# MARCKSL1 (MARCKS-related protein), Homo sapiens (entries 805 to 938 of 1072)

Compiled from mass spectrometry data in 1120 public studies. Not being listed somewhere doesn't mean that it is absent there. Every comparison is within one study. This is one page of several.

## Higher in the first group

• MALAT1 knockdown vs negative control, in human LM3 hepatocellular carcinoma cells: 1.7x (n=3)
• LNCaP prostate cancer cells vs benign RWPE-1 cells, both in MEM, in human LNCaP prostate cancer cells vs human RWPE-1 benign prostate epithelial cells: 51x (n=3)
• day 15 of differentiation vs day 0, wild type, in human LUHMES cells differentiated towards neurons in culture: 3.2x (n=3)
• large cell neuroendocrine carcinoma vs adenocarcinoma, in early-stage non-small cell lung cancer tumours: 1.6x (n=10)
• TGF-β1 (10 days) vs untreated, in human MCF10A cells: 1.5x (n=2)
• CD44 siRNA knockdown vs control, in human MDA-MB-231 breast cancer cells: 1.5x (n=3)
• NEDD4 siRNA knockdown vs control siRNA, in human MDA-MB-231 breast cancer cells: 1.3x (n=3)
• MDA-MB-231 triple-negative breast cancer cells vs non-tumorigenic MCF-10A cells, in human MDA-MB-231 breast cancer cells vs human MCF-10A breast epithelial cells: 8.9x (n=9)
• doxycycline-induced CTTN knockdown vs uninduced, in Mel-167 circulating melanoma tumor cell line with doxycycline-inducible CTTN shRNA: 1.6x (n=3)
• doxycycline-induced EWSR1-FLI1 knockdown vs untreated, in human MHH-ES-1 Ewing sarcoma cells with doxycycline-inducible EWSR1-FLI1 shRNA: 2.1x (n=3)
• LPS (1 h) vs untreated, in human monocyte-derived dendritic cells differentiated in culture from blood monocytes: 2.2x (n=5)
• M1 polarization (LPS + IFN-gamma) vs M2 polarization (IL-4 + IL-13), in in vitro polarized macrophages derived from blood monocytes of healthy donors: 5.7x (n=3)
• differentiation time point 10 vs time point 1, in human iPSC-derived patterned motor neurons: 2.5x (n=2)
• compound T (48 h) vs DMSO, in human NCI-H660 cells: 1.7x (n=3)
• day 21 neural stem cells vs day 0 iPSCs, in 3D neural stem cell spheroids derived from human SBAD2 iPSCs by neural induction vs human SBAD2 induced pluripotent stem cells: 2.4x (n=5)
• 5 uM brequinar (24 h) vs DMSO, in human PaTu-8902 pancreatic cancer cells: 1.3x (n=3)
• 5 uM brequinar (24 h) vs DMSO, in human PaTu-8988T pancreatic cancer cells: 2.5x (n=3)
• PC3 prostate cancer cells vs benign RWPE-1 cells, both in MEM, in human PC3 prostate cancer cells vs human RWPE-1 benign prostate epithelial cells: 96x (n=3)
• signet ring carcinoma cells vs non-cancerous epithelial cells, in laser-microdissected cells from formalin-fixed prostate tissue of a patient with signet ring cell carcinoma: 2.2x (n=3)
• doxycycline-induced EWSR1-FLI1 knockdown vs untreated, in human RD-ES Ewing sarcoma cells with doxycycline-inducible EWSR1-FLI1 shRNA: 1.9x (n=3)
• day 3 vs day 0 of neuronal induction, 2D culture, in human ReNcell neural stem cells differentiated into neurons: 1.4x (n=2)
• day 8 vs day 0 of neuronal induction, 2D culture, in human ReNcell neural stem cells differentiated into neurons: 1.6x (n=2)
• day 18 vs day 0 of neuronal induction, 2D culture, in human ReNcell neural stem cells differentiated into neurons: 1.3x (n=2)
• differentiated vs undifferentiated, wild type, in human SH-SY5Y neuroblastoma cells: 1.6x (n=3)
• differentiation for 10 days vs undifferentiated, wild type, in human SH-SY5Y neuroblastoma cells: 2x (n=3)
• 500 nM decitabine vs untreated, in human SKOV3-IP1 ovarian cancer cells: 2.6x (n=3)
• synovial sarcoma vs undifferentiated pleomorphic sarcoma, in formalin-fixed paraffin-embedded soft tissue sarcoma tumours from patients: 2.5x (n=8)
• day 90 vs day 60, in intact dorsal forebrain-enriched telencephalic organoids grown from human H9 embryonic stem cells: 1.3x (n=3)
• early-onset Alzheimer's disease vs age-matched cognitively unimpaired younger controls, in post-mortem middle temporal lobe grey matter from human donors: 1.7x (n=11)
• TNF plus cycloheximide (4 h) vs before treatment, in culture supernatant of human THP-1 cells: 1.9x (n=4)
• LPS + IFNγ (48 h) vs PBS control, in PMA-differentiated human THP-1 macrophages: 11x (n=4)
• fibroid vs myometrium, in uterine fibroid tissue from women undergoing surgery vs uterine myometrium tissue from women undergoing surgery for uterine fibroids: 1.7x (n=39)

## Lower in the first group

• tunicamycin vs untreated, in parental cells, in human A375 melanoma cells: 2.1x (n=3, technical repeats)
• riboflavin-deficient vs 1 µM riboflavin medium, 144 h, in human A375 melanoma cells: 1.6x (n=5)
• actinomycin D + nutlin-3a vs untreated, in human A549 lung carcinoma cells (lysate): 3.6x (n=3)
• bleomycin (60 ug/mL, 72 h) vs DMSO control, in human A549 lung adenocarcinoma cells: 2.3x (n=5)
• dexamethasone (1 µM, 48 h) vs untreated, in human A549 lung adenocarcinoma cells: 1.6x (n=4)
• triciribine (6 h) vs DMSO (6 h), in human ALL-SIL T-cell acute lymphoblastic leukemia cells: 1.4x (n=4)
• term vs second trimester gestation, in extracellular vesicles isolated from human amniotic fluid: 2x (n=6)
• osteogenic induction for 14 days vs growth medium (day 0), mock control cells, in human ASC/TERT1 adipose-derived mesenchymal stem cells carrying an empty vector: 2.7x (n=3)
• osteogenic induction for 14 days vs growth medium (day 0), control shRNA cells, in human ASC/TERT1 adipose-derived mesenchymal stem cells carrying a control shRNA vector: 2.2x (n=3)
• leukocyte adhesion deficiency vs healthy, in purified blood neutrophil granulocytes from humans: 3.4x (n=3)
• ancestral SARS-CoV-2 (7 days) vs UV-inactivated ancestral virus, in human Calu-3 lung adenocarcinoma cells: 1.3x (n=3)
• alpha variant SARS-CoV-2 (7 days) vs not infected, in human Calu-3 lung adenocarcinoma cells: 1.3x (n=3)
• tazemetostat vs DMSO, wild-type HIV-1 infection, in human CD4+ T cells infected in vitro with wild-type HIV-1: 2x (n=6)
• cortical organoids (BrainPhys medium) vs undifferentiated iPSCs, in 10-week cortical organoids differentiated from human induced pluripotent stem cells vs human induced pluripotent stem cells (UCLiOO017-A-1 line): 3.3x (n=3)
• covalent PIN1 inhibitor CL41 vs DMSO, in cultured human cells: 1.3x (n=2)
• covalent PIN1 inhibitor CL74 vs DMSO, in cultured human cells: 1.5x (n=2)
• Torin plus ATR inhibitor vs Torin alone, in cultured human cells (FamB set): 1.7x (n=4)
• 30 days of differentiation vs undifferentiated stem cells, in human neocortex-derived neuroepithelial stem cell cultures: 2x (n=3)
• 60 days of differentiation vs undifferentiated stem cells, in human neocortex-derived neuroepithelial stem cell cultures: 13x (n=3)
• rosiglitazone vs solvent control, in adipocytes differentiated in culture from stromal vascular fraction cells of human subcutaneous adipose tissue: 5.9x (n=7)
• embryoid body differentiation vs undifferentiated stem cells, in embryoid bodies differentiated from human HS980 embryonic stem cells vs human HS980 embryonic stem cells: 1.4x (n=3)
• NUP58 hypomorphic mutant clones vs empty vector control, both early passage, in human HAP1 cells: 1.6x (n=3)
• BRG1 knockout after 8 months vs early time point, in human HCT116 colorectal cancer cells: 1.7x (n=2)
• GTPBP8 knockout vs wild type, in mitochondria isolated from human HEK293 cells: 1.5x (n=3)
• chronic heat stress 39 °C for 1 day vs 37 °C, wild type, in human HEK293T cells: 3.6x (n=3)
• chronic heat stress 39 °C for 4 days vs 37 °C, Hsp90α knockout, in human HEK293T cells: 2x (n=3)
• chronic heat stress 39 °C for 4 days vs 37 °C, Hsp90β knockout, in human HEK293T cells: 3x (n=3)
• 14 days on 2D polystyrene vs day 0, in CD34-positive hematopoietic stem cells from mobilized peripheral blood of healthy donors, expanded in vitro: 1.9x (n=4)
• 14 days on 3D PDMS scaffolds vs day 0, in CD34-positive hematopoietic stem cells from mobilized peripheral blood of healthy donors, expanded in vitro: 1.8x (n=4)
• day 11 vs day 7 of culture, in human hematopoietic stem cells cultured ex vivo: 3.1x (n=4)
• day 12 of hepatogenic differentiation vs day 0 undifferentiated, in human induced pluripotent stem cells undergoing hepatogenic differentiation: 3.2x (n=4)
• day 12 of HC3X differentiation vs day 0 undifferentiated, in human induced pluripotent stem cells undergoing hepatogenic differentiation: 8.3x (n=4)
• day 20 of HC3X differentiation vs day 0 undifferentiated, in human induced pluripotent stem cells undergoing hepatogenic differentiation: 11x (n=4)
• PSTK knockout vs wild type, in human HT-1080 cells: 2.5x (n=5)
• PSTK knockout vs wild type, both treated with BSO, in human HT-1080 cells: 2.3x (n=5)
• PHD2 and GSTP1 double knockout vs control, in human HT29 colorectal cancer cells: 2.1x (n=3)
• ionizing radiation-induced senescence vs proliferating cells, in human hTERT RPE-1 retinal pigment epithelial cells: 2.2x (n=4)
• 5 uM alpha-amanitin (24 h) vs DMSO control, in secretome (conditioned medium) of human Huh-7 cells: 1.4x (n=2)
• replicative senescent vs proliferative, both ATP-supplemented, in NP-40-soluble fraction of human IMR90 lung fibroblasts: 1.8x (n=4)
• induced hepatocytes vs iPSCs, both control, in induced hepatocytes differentiated from human iPSCs in culture vs human induced pluripotent stem cells: 3.1x (n=5)
• FAM134A/B/C triple knockout vs wild type, in day-12 induced neurons derived from human H9 embryonic stem cells: 1.5x (n=3)
• FAM134A/B/C and TEX264 quadruple knockout vs wild type, in day-12 induced neurons derived from human H9 embryonic stem cells: 1.6x (n=3)
• day 17 of differentiation vs day 0, in human induced pluripotent stem cells differentiated into keratinocytes in culture: 1.8x (n=5)
• day 11 of differentiation vs day 0 iPSCs, in human Ff-I01 iPSCs differentiated into hepatocyte-like cells in 2D culture: 1.3x (n=3)
• day 13 of differentiation vs day 0 iPSCs, in human Ff-I01 iPSCs differentiated into hepatocyte-like cells in 2D culture: 1.6x (n=3)
• day 17 of differentiation vs day 0 iPSCs, in human Ff-I01 iPSCs differentiated into hepatocyte-like cells in 2D culture: 4x (n=2)
• day 21 of differentiation vs day 0 iPSCs, in human Ff-I01 iPSCs differentiated into hepatocyte-like cells in 2D culture: 7.1x (n=3)
• apical-out suspension culture vs Matrigel culture, both in differentiation medium for 6 days, in human jejunal enteroids derived from adult stem cells: 6.9x (n=4)
• CTL019 CAR-T cells (3 days) vs no CAR-T cells, non-targeting control, in human JeKo-1 mantle cell lymphoma cells with CRISPR activation: 2x (n=3)
• chronic BRAF-inhibitor resistant vs parental, both DMSO-treated, in human K029A melanoma cells: 3.7x (n=3)
• PMA vs untreated, in SNORD127-inactivated cells, in human K562 cells with SNORD127 gene inactivated: 1.5x (n=3)
• PMA vs untreated, in SNORD98-inactivated cells, in human K562 cells with SNORD98 gene inactivated: 1.6x (n=4)
• PMA vs untreated, in SNORD91A-inactivated cells, in human K562 cells with SNORD91A gene inactivated: 1.8x (n=4)
• imatinib-resistant ImR vs parental K562, both drug-free, in human K562 chronic myeloid leukemia cells and their imatinib-resistant derivative ImR: 1.3x (n=4)
• differentiation day 3 (72 h) vs proliferating myoblasts (day -1), in immortalized human KM155C25 skeletal muscle satellite cells: 1.6x (n=3)
• differentiation day 4 (96 h) vs proliferating myoblasts (day -1), in immortalized human KM155C25 skeletal muscle satellite cells: 1.8x (n=3)
• CL1-5 cell line vs CL1-0 cell line, in membrane proteins from human lung adenocarcinoma cell lines: quantified only in CL1-0 (n=3)
• STARD7 shRNA knockdown vs control shRNA, in human MCF7 breast cancer cells: 4.4x (n=3)
• tamoxifen-resistant (TAMR) cells with 4-hydroxytamoxifen vs parental cells in normal medium, in human MCF7 breast cancer cells: 1.6x (n=3)
• CX-5461 (18 h) vs untreated, in human MDA-MB-231 breast cancer cells: 1.8x (n=5)
• BMH-21 (18 h) vs untreated, in human MDA-MB-231 breast cancer cells: 2x (n=5)
• 100 nM crenolanib vs DMSO control, in human MOLM-14 acute myeloid leukemia cells: 2x (n=3)
• crenolanib plus HPI-1 combination vs DMSO control, in human MOLM-14 acute myeloid leukemia cells: 2.3x (n=3)
• 10 nM crenolanib plus 50 nM HPI-1 vs DMSO control, in extracellular vesicles secreted by human MOLM-14 acute myeloid leukemia cells: 1.6x (n=3)
• M2a (M-CSF, then IL-4 and IL-13) vs M1 (GM-CSF, then LPS and IFN-γ), in primary human monocyte-derived macrophages differentiated in vitro from blood CD14+ monocytes: 3.4x (n=4)
• M2c (M-CSF, then IL-10) vs M1 (GM-CSF, then LPS and IFN-γ), in primary human monocyte-derived macrophages differentiated in vitro from blood CD14+ monocytes: quantified only in M1 (n=4)
• 100 nM IMP1088 for 18 h vs DMSO, in membrane proteins enriched by Triton X-114 phase separation from human P493-6 cells: 5.6x (n=4)
• sotorasib plus JWJ-01-306 vs sotorasib alone (5 days), in human pancreatic ductal adenocarcinoma cells: 1.6x (n=3)
• olaparib plus abiraterone vs olaparib alone (24 h), in patient-derived organoids from metastatic prostate cancer (line B110L): 1.6x (n=2)
• palbociclib alone (enlarged) vs palbociclib plus Torin1 for 6 days, in human RPE1 cells arrested in G1 with palbociclib: 1.4x (n=3)
• 10 µM TBBPA vs DMSO (8 days), in in vitro differentiated human SGBS adipocytes: 3.2x (n=4)
• 10 µM TCBPA vs DMSO (8 days), in in vitro differentiated human SGBS adipocytes: 3.6x (n=4)
• retinoic acid in 10% FBS for 6 days vs undifferentiated, in human SH-SY5Y neuroblastoma cells: 1.5x (n=3)
• retinoic acid then retinoic acid plus TPA in 10% FBS for 6 days vs undifferentiated, in human SH-SY5Y neuroblastoma cells: 2.4x (n=3)
• DOT1L inhibitor plus EZH2 inhibitor vs DMSO, in human SU-DHL-6 diffuse large B cell lymphoma cells: 1.6x (n=4)
• PMA-differentiated M0 macrophages vs undifferentiated THP-1 monocytes, in PMA-differentiated human THP-1 macrophages vs human THP-1 cells: 2.1x (n=3)
• 2% DMSO vs N2B27 medium without DMSO, in human naive pluripotent stem cells differentiated in 2D culture toward trophectoderm: 1.7x
• U266 EVs vs MM.1s EVs, in extracellular vesicles from human U266 multiple myeloma cells vs extracellular vesicles from human MM.1s multiple myeloma cells: 7.8x (n=3)
• CPSF6 knockdown vs non-silencing control, both at 37 °C, in human U-2 OS osteosarcoma cells: 1.6x (n=4)
• CPSF6 knockdown vs non-silencing control, both at 39 °C, in human U-2 OS osteosarcoma cells: 2.1x (n=4)
• etoposide-resistant WERI-ETOR vs parental WERI-RB1, in human WERI-RB1 retinoblastoma cells: 2.4x (n=5)
• MS chronic inactive lesion vs control white matter, in laser-microdissected formalin-fixed post-mortem human brain tissue: 2.7x (n=3)

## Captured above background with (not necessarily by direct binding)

• CD9-TurboID vs cytosolic TurboID, 30 min biotin, in streptavidin pull-downs of biotinylated proteins from CD9-knockout human A549 lung epithelial cells: 8x (n=3)
• CD9-TurboID vs cytosolic TurboID, 60 min biotin, in streptavidin pull-downs of biotinylated proteins from CD9-knockout human A549 lung epithelial cells: 13x (n=3)
• CD9-TurboID vs cytosolic TurboID, 240 min biotin, in streptavidin pull-downs of biotinylated proteins from CD9-knockout human A549 lung epithelial cells: 16x (n=3)
• 1 µM EdU vs no EdU, in EdU-labelled chromatin pull-downs from human cultured cells: quantified only in 1 µM EdU (n=3)
• Kir2.1 wild-type BioID vs transmembrane control BioID, in BirA*-FLAG bait BioID streptavidin pull-downs from human Flp-In T-REx 293 cells: 5.7x (n=3)
• APEX2-CFTR WT pull-down vs non-transfected cells, in streptavidin pull-downs of biotinylated proteins from human HEK293 cells: quantified only in APEX2-CFTR WT (n=3)
• LYN-miniTurbo pull-down vs GFP-miniTurbo, both DMSO, in streptavidin pull-downs of miniTurbo proximity labelling in human Flp-In T-REx 293 cells: 11x (n=3)
• TurboID-TMEM192 vs cytosolic TurboID-NES, both after starvation and replenishment, in streptavidin pull-downs of biotinylated proteins from human Flp-In T-REx 293 cells expressing TurboID fusions: 7.5x (n=3)
• YnPal probe vs palmitic acid control, in NeutrAvidin pull-downs of clicked lipid-probe-labelled proteins from human HEK293T cells: quantified only in YnPal wild type (n=2)
• FLAG-YARS1 pull-down vs FLAG tag alone, in anti-FLAG pull-downs from human HEK293T cells transfected with FLAG-tagged YARS1 vs anti-FLAG pull-downs from human HEK293T cells transfected with FLAG tag only: quantified only in FLAG-YARS1 (n=3)
• HA-NS1 (F103/M106, G184) pull-down vs untransfected control, in anti-HA pull-downs from human HEK293T cells: quantified only in NS1 FM/G (n=4)
• Af1521 beads vs empty beads, with wild-type PARP14 expressed, in Af1521 macrodomain pull-downs from human HEK293T cells expressing YFP-PARP14 vs empty control-bead pull-downs from human HEK293T cells expressing YFP-PARP14: 3.2x (n=5, technical repeats)
• Af1521 beads vs empty beads, with macrodomain 1 mutant PARP14 expressed, in Af1521 macrodomain pull-downs from human HEK293T cells expressing YFP-PARP14 vs empty control-bead pull-downs from human HEK293T cells expressing YFP-PARP14: 3.2x (n=5, technical repeats)
• TurboID-TMEM120A vs TurboID-NES, in streptavidin pull-downs from ER membrane fractions of human HEK293T cells treated with oleic acid: 7.7x (n=3)
• Kv1.3-TurboID fusion pull-down vs non-TurboID control pull-down, in streptavidin pull-downs of biotinylated proteins from human Jurkat T cells: quantified only in Kv1.3-TurboID (n=3)
• APH1A-miniTurbo pull-down vs GFP-miniTurbo, both DMSO, in streptavidin pull-downs of miniTurbo proximity labelling in human KBM7 cells: 2.5x (n=3)

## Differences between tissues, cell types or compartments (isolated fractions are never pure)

• embryonal carcinoma cells vs foreskin fibroblasts, in Homo sapiens: 5.2x higher (n=3)
• density fraction 4 (endo-lysosomal-enriched EVs) vs fraction 1 (plasma membrane-enriched EVs), in extracellular vesicles isolated by density gradient from postmortem brain tissue of individuals with Alzheimer's disease: 2.4x lower (n=8)
• density fraction 7 (mitochondria-enriched EVs) vs fraction 4 (endo-lysosomal-enriched EVs), in extracellular vesicles isolated by density gradient from postmortem brain tissue of individuals with Alzheimer's disease: 2.8x lower (n=8)
• density fraction 8 vs fraction 1, in extracellular vesicles isolated by density gradient from postmortem brain tissue of individuals with Alzheimer's disease: 6.1x lower (n=5)